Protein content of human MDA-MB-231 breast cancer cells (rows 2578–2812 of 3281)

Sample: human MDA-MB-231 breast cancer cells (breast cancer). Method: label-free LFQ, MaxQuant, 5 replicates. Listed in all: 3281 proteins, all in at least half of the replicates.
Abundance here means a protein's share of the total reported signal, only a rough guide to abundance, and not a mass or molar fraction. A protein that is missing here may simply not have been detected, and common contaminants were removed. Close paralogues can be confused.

rank	symbol	accession	name	abundance (ppm)
2578	MRPS35	P82673	Small ribosomal subunit protein mS35	29
2579	PRKRA	O75569	Interferon-inducible double-stranded RNA-dependent protein kinase activator A	29
2580	TP53BP1	Q12888	TP53-binding protein 1	29
2581	TMEM30A	Q9NV96	Cell cycle control protein 50A	29
2582	COASY	Q13057	Bifunctional coenzyme A synthase	29
2583	C12orf57	Q99622	Protein C10	29
2584	UBASH3B	Q8TF42	Ubiquitin-associated and SH3 domain-containing protein B	29
2585	GOSR2	O14653	Golgi SNAP receptor complex member 2	29
2586	CDC27	P30260	Cell division cycle protein 27 homolog	29
2587	DAXX	Q9UER7	Death domain-associated protein 6	29
2588	NUP35	Q8NFH5	Nucleoporin NUP35	29
2589	GSTM2	P28161	Glutathione S-transferase Mu 2	29
2590	SRGAP2/SRGAP2C/SRGAP2B	O75044	SLIT-ROBO Rho GTPase-activating protein 2	29
2591	THOC1	Q96FV9	THO complex subunit 1	29
2592	APOBEC3C	Q9NRW3	DNA dC->dU-editing enzyme APOBEC-3C	29
2593	MRPS2	Q9Y399	Small ribosomal subunit protein uS2m	29
2594	NDC80	O14777	Kinetochore protein NDC80 homolog	29
2595	VPS37B	Q9H9H4	Vacuolar protein sorting-associated protein 37B	29
2596	ARIH2	O95376	E3 ubiquitin-protein ligase ARIH2	29
2597	PDCD11	Q14690	Protein RRP5 homolog	29
2598	PNKP	Q96T60	Bifunctional polynucleotide phosphatase/kinase	29
2599	NT5C3A	Q9H0P0	Cytosolic 5'-nucleotidase 3A	29
2600	SHC1	P29353	SHC-transforming protein 1	29
2601	GPHN	Q9NQX3	Gephyrin	29
2602	ITM2B	Q9Y287	Integral membrane protein 2B	29
2603	TNPO2	O14787	Transportin-2	29
2604	MAP4K4	O95819	Mitogen-activated protein kinase kinase kinase kinase 4	29
2605	DCTN5	Q9BTE1	Dynactin subunit 5	29
2606	LARP4B	Q92615	La-related protein 4B	29
2607	SPCS3	P61009	Signal peptidase complex subunit 3	29
2608	MCCC2	Q9HCC0	Methylcrotonoyl-CoA carboxylase beta chain, mitochondrial	29
2609	MRPL21	Q7Z2W9	Large ribosomal subunit protein bL21m	29
2610	DAGLB	Q8NCG7	Diacylglycerol lipase-beta	29
2611	MAN2A1	Q16706	Alpha-mannosidase 2	29
2612	STK39	Q9UEW8	STE20/SPS1-related proline-alanine-rich protein kinase	29
2613	SETD3	Q86TU7	Actin-histidine N-methyltransferase	29
2614	NT5DC3	Q86UY8	5'-nucleotidase domain-containing protein 3	29
2615	TBC1D23	Q9NUY8	TBC1 domain family member 23	29
2616	AFAP1	Q8N556	Actin filament-associated protein 1	29
2617	WFS1	O76024	Wolframin	29
2618	RANBP9	Q96S59	Ran-binding protein 9	28
2619	NR2F2	P24468	COUP transcription factor 2	28
2620	ERVK3-1	B3KNS4	Endogenous retrovirus group K3 member 1	28
2621	ATP13A1	Q9HD20	Endoplasmic reticulum transmembrane helix translocase	28
2622	AGR2	O95994	Anterior gradient protein 2 homolog	28
2623	CLPTM1L	Q96KA5	Lipid scramblase CLPTM1L	28
2624	PCBD1	P61457	Pterin-4-alpha-carbinolamine dehydratase	28
2625	UBQLN4	Q9NRR5	Ubiquilin-4	28
2626	PIGS	Q96S52	GPI-anchor transamidase component PIGS	28
2627	FAM107B	Q9H098	Protein FAM107B	28
2628	GFM1	E5KND7	Elongation factor G, mitochondrial	28
2629	IRGQ	Q8WZA9	Immunity-related GTPase family Q protein	28
2630	ABCC1	P33527	Multidrug resistance-associated protein 1	28
2631	SCARB2	Q14108	Lysosome membrane protein 2	28
2632	USP47	Q96K76	Ubiquitin carboxyl-terminal hydrolase 47	28
2633	NADSYN1	Q6IA69	Glutamine-dependent NAD(+) synthetase	28
2634	RNF214	Q8ND24	RING finger protein 214	28
2635	LYPLAL1	Q5VWZ2	Lysophospholipase-like protein 1	28
2636	ARHGAP17	Q68EM7	Rho GTPase-activating protein 17	28
2637	WASHC5	Q12768	WASH complex subunit 5	28
2638	PXK	Q7Z7A4	PX domain-containing protein kinase-like protein	28
2639	PACSIN3	Q9UKS6	Protein kinase C and casein kinase substrate in neurons protein 3	28
2640	SCPEP1	Q9HB40	Retinoid-inducible serine carboxypeptidase	28
2641	AHR	P35869	Aryl hydrocarbon receptor	28
2642	GSK3B	P49841	Glycogen synthase kinase-3 beta	28
2643	TMUB1	Q9BVT8	Transmembrane and ubiquitin-like domain-containing protein 1	28
2644	MCAM	P43121	Cell surface glycoprotein MUC18	28
2645	VPS51	Q9UID3	Vacuolar protein sorting-associated protein 51 homolog	28
2646	MRPL40	Q9NQ50	Large ribosomal subunit protein mL40	28
2647	UFC1	Q9Y3C8	Ubiquitin-fold modifier-conjugating enzyme 1	28
2648	LAMTOR2	Q9Y2Q5	Ragulator complex protein LAMTOR2	28
2649	ACSF2	Q96CM8	Medium-chain acyl-CoA ligase ACSF2, mitochondrial	28
2650	IPO11	Q9UI26	Importin-11	28
2651	UPP1	Q16831	Uridine phosphorylase 1	28
2652	ARMT1	Q9H993	Damage-control phosphatase ARMT1	28
2653	VAV2	P52735	Guanine nucleotide exchange factor VAV2	28
2654	ABHD10	Q9NUJ1	Palmitoyl-protein thioesterase ABHD10, mitochondrial	28
2655	PAF1	Q8N7H5	RNA polymerase II-associated factor 1 homolog	28
2656	GLUL	P15104	Glutamine synthetase	28
2657	UCK2	Q9BZX2	Uridine-cytidine kinase 2	28
2658	GOLGA2	Q08379	Golgin subfamily A member 2	28
2659	GIGYF2	Q6Y7W6	GRB10-interacting GYF protein 2	28
2660	SMARCB1	Q12824	SWI/SNF-related matrix-associated actin-dependent regulator of chromatin subfamily B member 1	28
2661	ACOX1	Q15067	Peroxisomal acyl-coenzyme A oxidase 1	27
2662	ABRAXAS2	Q15018	BRISC complex subunit Abraxas 2	27
2663	GATAD2A	Q86YP4	Transcriptional repressor p66-alpha	27
2664	IST1	P53990	IST1 homolog	27
2665	LARP4	Q71RC2	La-related protein 4	27
2666	TMTC3	Q6ZXV5	Protein O-mannosyl-transferase TMTC3	27
2667	EPHB2/EPHB1	P29323	Ephrin type-B receptor 2	27
2668	MRPS5	P82675	Small ribosomal subunit protein uS5m	27
2669	MKRN2	Q9H000	E3 ubiquitin-protein ligase makorin-2	27
2670	DNAJA3	Q96EY1	DnaJ homolog subfamily A member 3, mitochondrial	27
2671	SCRIB	Q14160	Protein scribble homolog	27
2672	RABEP1	Q15276	Rab GTPase-binding effector protein 1	27
2673	SPAG7	O75391	Sperm-associated antigen 7	27
2674	ATL2	Q8NHH9	Atlastin-2	27
2675	ZFAND1	Q8TCF1	AN1-type zinc finger protein 1	27
2676	ADNP	Q9H2P0	Activity-dependent neuroprotector homeobox protein	27
2677	CDC42EP4	Q9H3Q1	Cdc42 effector protein 4	27
2678	GALM	Q96C23	Galactose mutarotase	27
2679	CDKAL1	Q5VV42	Threonylcarbamoyladenosine tRNA methylthiotransferase	27
2680	PATL1	Q86TB9	Protein PAT1 homolog 1	27
2681	RBMS2	Q15434	RNA-binding motif, single-stranded-interacting protein 2	27
2682	EIF4G3	O43432	Eukaryotic translation initiation factor 4 gamma 3	27
2683	CEBPZ	Q03701	CCAAT/enhancer-binding protein zeta	27
2684	LOXL2	Q9Y4K0	Lysyl oxidase homolog 2	27
2685	NEXN	Q0ZGT2	Nexilin	27
2686	ATP6V1H	Q9UI12	V-type proton ATPase subunit H	27
2687	TPRKB	Q9Y3C4	EKC/KEOPS complex subunit TPRKB	27
2688	ANO6	Q4KMQ2	Anoctamin-6	26
2689	GRIPAP1	Q4V328	GRIP1-associated protein 1	26
2690	RNF114	Q9Y508	E3 ubiquitin-protein ligase RNF114	26
2691	MRPL38	Q96DV4	Large ribosomal subunit protein mL38	26
2692	PDXDC1	Q6P996	Pyridoxal-dependent decarboxylase domain-containing protein 1	26
2693	DCAF13	Q9NV06	DDB1- and CUL4-associated factor 13	26
2694	NLN	Q9BYT8	Neurolysin, mitochondrial	26
2695	AACS	Q86V21	Acetoacetyl-CoA synthetase	26
2696	EXOC4	Q96A65	Exocyst complex component 4	26
2697	BOD1L1	Q8NFC6	Biorientation of chromosomes in cell division protein 1-like 1	26
2698	GLYR1	Q49A26	Cytokine-like nuclear factor N-PAC	26
2699	CDC42BPB	Q9Y5S2	Serine/threonine-protein kinase MRCK beta	26
2700	TTC27	Q6P3X3	Tetratricopeptide repeat protein 27	26
2701	RAVER1	Q8IY67	Ribonucleoprotein PTB-binding 1	26
2702	PLAU	P00749	Urokinase-type plasminogen activator	26
2703	STX6	O43752	Syntaxin-6	26
2704	TRIP12	Q14669	E3 ubiquitin-protein ligase TRIP12	26
2705	TRMT61A	Q96FX7	tRNA (adenine(58)-N(1))-methyltransferase catalytic subunit TRMT61A	26
2706	FNTB	P49356	Protein farnesyltransferase subunit beta	26
2707	PUS1	Q9Y606	Pseudouridylate synthase 1 homolog	26
2708	TRIM56	Q9BRZ2	E3 ubiquitin-protein ligase TRIM56	26
2709	UTP6	Q9NYH9	U3 small nucleolar RNA-associated protein 6 homolog	26
2710	SMPD4	Q9NXE4	Sphingomyelin phosphodiesterase 4	26
2711	MRPS30	Q9NP92	Large ribosomal subunit protein mL65	26
2712	LIG3	P49916	DNA ligase 3	26
2713	STAT2	P52630	Signal transducer and activator of transcription 2	26
2714	SURF6	O75683	Surfeit locus protein 6	26
2715	BROX	Q5VW32	BRO1 domain-containing protein BROX	26
2716	DPP7	Q9UHL4	Dipeptidyl peptidase 2	26
2717	CHMP5	Q9NZZ3	Charged multivesicular body protein 5	26
2718	CNOT1	A5YKK6	CCR4-NOT transcription complex subunit 1	26
2719	BDH1	Q02338	D-beta-hydroxybutyrate dehydrogenase, mitochondrial	26
2720	NCKIPSD	Q9NZQ3	NCK-interacting protein with SH3 domain	26
2721	PNO1	Q9NRX1	RNA-binding protein PNO1	26
2722	NDUFB7	P17568	NADH dehydrogenase [ubiquinone] 1 beta subcomplex subunit 7	26
2723	AAR2	Q9Y312	Protein AAR2 homolog	25
2724	DNAAF5	Q86Y56	Dynein axonemal assembly factor 5	25
2725	CEP41	Q9BYV8	Centrosomal protein of 41 kDa	25
2726	EXOC5	O00471	Exocyst complex component 5	25
2727	SPTLC2	O15270	Serine palmitoyltransferase 2	25
2728	DDX47	Q9H0S4	Probable ATP-dependent RNA helicase DDX47	25
2729	MRPS9	P82933	Small ribosomal subunit protein uS9m	25
2730	MNAT1	P51948	CDK-activating kinase assembly factor MAT1	25
2731	ITCH	Q96J02	E3 ubiquitin-protein ligase Itchy homolog	25
2732	RMDN1	Q96DB5	Regulator of microtubule dynamics protein 1	25
2733	NIPSNAP3A	Q9UFN0	Protein NipSnap homolog 3A	25
2734	INPPL1	O15357	Phosphatidylinositol 3,4,5-trisphosphate 5-phosphatase 2	25
2735	OGA	O60502	Protein O-GlcNAcase	25
2736	HDHD5	Q9BXW7	Haloacid dehalogenase-like hydrolase domain-containing 5	25
2737	AAAS	Q9NRG9	Aladin	25
2738	ITPRID2	P28290	Protein ITPRID2	25
2739	RACGAP1	Q9H0H5	Rac GTPase-activating protein 1	25
2740	GSTZ1	O43708	Maleylacetoacetate isomerase	25
2741	RNF40	O75150	E3 ubiquitin-protein ligase BRE1B	25
2742	SEC16A	O15027	Protein transport protein Sec16A	25
2743	ACBD5	Q5T8D3	Acyl-CoA-binding domain-containing protein 5	25
2744	RABL6	Q3YEC7	Rab-like protein 6	25
2745	DNAJC13	O75165	DnaJ homolog subfamily C member 13	25
2746	Q96DP0	Q96DP0	cDNA FLJ31479 fis, clone NT2NE2001634, moderately similar to NADH-UBIQUINONE OXIDOREDUCTASE 9 KD SUBUNIT	25
2747	SMYD3	Q9H7B4	Histone-lysine N-methyltransferase SMYD3	25
2748	POGZ	Q7Z3K3	Pogo transposable element with ZNF domain	25
2749	HTRA2	O43464	Serine protease HTRA2, mitochondrial	25
2750	TXLNG	Q9NUQ3	Gamma-taxilin	25
2751	PANK4	Q9NVE7	4'-phosphopantetheine phosphatase	25
2752	NT5DC1	Q5TFE4	5'-nucleotidase domain-containing protein 1	25
2753	MAPRE2	Q15555	Microtubule-associated protein RP/EB family member 2	25
2754	PPFIA1	Q13136	Liprin-alpha-1	24
2755	RRAGC/RRAGD	Q9HB90	Ras-related GTP-binding protein C	24
2756	POLD3	Q15054	DNA polymerase delta subunit 3	24
2757	BMS1	Q14692	Ribosome biogenesis protein BMS1 homolog	24
2758	HEATR1	Q9H583	HEAT repeat-containing protein 1	24
2759	DPF2	Q92785	Zinc finger protein ubi-d4	24
2760	APOOL	Q6UXV4	MICOS complex subunit MIC27	24
2761	XAB2	Q9HCS7	Pre-mRNA-splicing factor SYF1	24
2762	RASAL2	Q9UJF2	Ras GTPase-activating protein nGAP	24
2763	SERPINB8	P50452	Serpin B8	24
2764	GNB4	Q9HAV0	Guanine nucleotide-binding protein subunit beta-4	24
2765	MCCC1	Q96RQ3	Methylcrotonoyl-CoA carboxylase subunit alpha, mitochondrial	24
2766	REPS1	Q96D71	RalBP1-associated Eps domain-containing protein 1	24
2767	CAMK2G	Q13555	Calcium/calmodulin-dependent protein kinase type II subunit gamma	24
2768	NKRF	O15226	NF-kappa-B-repressing factor	24
2769	USP24	Q9UPU5	Ubiquitin carboxyl-terminal hydrolase 24	24
2770	CCDC22	O60826	Coiled-coil domain-containing protein 22	24
2771	RPRD2	Q5VT52	Regulation of nuclear pre-mRNA domain-containing protein 2	24
2772	UBE2S	Q16763	Ubiquitin-conjugating enzyme E2 S	24
2773	MRPL50	Q8N5N7	Large ribosomal subunit protein mL50	24
2774	EXOC1	Q9NV70	Exocyst complex component 1	24
2775	DEF6	Q9H4E7	Differentially expressed in FDCP 6 homolog	24
2776	GON7	Q9BXV9	EKC/KEOPS complex subunit GON7	24
2777	SEC24B	O95487	Protein transport protein Sec24B	24
2778	KIF13A	Q9H1H9	Kinesin-like protein KIF13A	24
2779	PMM2	O15305	Phosphomannomutase 2	24
2780	BCAT1	P54687	Branched-chain-amino-acid aminotransferase, cytosolic	23
2781	NDUFB1	O75438	NADH dehydrogenase [ubiquinone] 1 beta subcomplex subunit 1	23
2782	ZCCHC8	Q6NZY4	Zinc finger CCHC domain-containing protein 8	23
2783	NOL11	Q9H8H0	Nucleolar protein 11	23
2784	UQCC1	Q9NVA1	Ubiquinol-cytochrome c reductase complex assembly factor 1	23
2785	UFSP2	Q9NUQ7	Ufm1-specific protease 2	23
2786	WAPL	Q7Z5K2	Wings apart-like protein homolog	23
2787	USP15	Q9Y4E8	Ubiquitin carboxyl-terminal hydrolase 15	23
2788	AGRN	O00468	Agrin	23
2789	PHC2/PHC3	Q8IXK0	Polyhomeotic-like protein 2	23
2790	BAIAP2L1	Q9UHR4	BAR/IMD domain-containing adapter protein 2-like 1	23
2791	ARID1A	O14497	AT-rich interactive domain-containing protein 1A	23
2792	HIBCH	Q6NVY1	3-hydroxyisobutyryl-CoA hydrolase, mitochondrial	23
2793	DKFZp667P103	Q69YM5	Splicing regulatory glutamine/lysine-rich protein 1	23
2794	RBM15	Q96T37	RNA-binding protein 15	23
2795	PREB	Q9HCU5	Guanine nucleotide-exchange factor SEC12	23
2796	NDUFB8	O95169	NADH dehydrogenase [ubiquinone] 1 beta subcomplex subunit 8, mitochondrial	23
2797	PPP4R3A	Q6IN85	Serine/threonine-protein phosphatase 4 regulatory subunit 3A	23
2798	TRIO	O75962	Triple functional domain protein	23
2799	CASP7	P55210	Caspase-7	23
2800	RTCA	O00442	RNA 3'-terminal phosphate cyclase	23
2801	CGAS	Q8N884	Cyclic GMP-AMP synthase	23
2802	ISOC2	Q96AB3	Isochorismatase domain-containing protein 2	23
2803	EGLN1	Q9GZT9	Egl nine homolog 1	23
2804	ACBD6	Q9BR61	Acyl-CoA-binding domain-containing protein 6	23
2805	KDM3B	Q7LBC6	Lysine-specific demethylase 3B	23
2806	RPE	Q96AT9	Ribulose-phosphate 3-epimerase	23
2807	DDX56	Q9NY93	Probable ATP-dependent RNA helicase DDX56	23
2808	MVD	P53602	Diphosphomevalonate decarboxylase	23
2809	CPSF2	Q9P2I0	Cleavage and polyadenylation specificity factor subunit 2	23
2810	QRICH1	Q2TAL8	Transcriptional regulator QRICH1	23
2811	IMP3	Q9NV31	U3 small nucleolar ribonucleoprotein protein IMP3	23
2812	LARP7	Q4G0J3	La-related protein 7	22